**C22orf39 (Synaptic plasticity regulator PANTS), Homo sapiens**

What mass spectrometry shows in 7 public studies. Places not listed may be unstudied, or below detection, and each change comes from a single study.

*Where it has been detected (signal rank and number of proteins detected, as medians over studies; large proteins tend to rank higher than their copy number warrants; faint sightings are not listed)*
- leukemic stem/progenitor cells: no. 5000 of 7800 (1 study)
- mobilized peripheral blood CD34+ cells: no. 5700 of 8300 (1 study)

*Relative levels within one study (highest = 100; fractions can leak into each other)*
- haematopoietic and lymphoid cancer cell lines 100, bone cancer cell lines 78, soft tissue cancer cell lines 57, endometrium cancer cell lines 56, down to autonomic ganglia cancer cell lines 4
- BT-549 cells 100, LCC2 cells 61, MCF7 cells 48, SK-BR-3 cells 44, down to HCC1569 cells 24
- T47D cells 100, MCF7 cells 44, CAL-51 cells 35, HCC1143 cells 32, down to BT-20 cells 10
- MOLT-14 cells 100, Kasumi-10 cells 89, COG-LL-402h cells 83, COG-LL-317 cells 81, down to HPB-ALL cells 17

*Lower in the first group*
- chronic heat stress 39 °C for 4 days vs 37 °C, Hsp90β knockout — human HEK293T cells — 3.8-fold (n=3)
- day 21 of differentiation vs day 0 iPSCs — human Ff-I01 iPSCs differentiated into hepatocyte-like cells in 2D culture — 3-fold (n=3)
- 10 µM TCBPA vs DMSO (8 days) — in vitro differentiated human SGBS adipocytes — 2-fold (n=4)